**HYI, Putative hydroxypyruvate isomerase, Bos taurus**

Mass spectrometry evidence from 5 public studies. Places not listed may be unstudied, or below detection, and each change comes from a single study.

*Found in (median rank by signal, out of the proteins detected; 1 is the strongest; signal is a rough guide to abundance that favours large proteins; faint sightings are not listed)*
kidney	no. 1100 of 5200 (1 study)
arcuate nucleus	no. 1200 of 4300 (1 study)
submandibular gland	no. 1900 of 3100 (1 study)
anterior pituitary	no. 2100 of 3800 (1 study)
testis	no. 2600 of 4400 (1 study)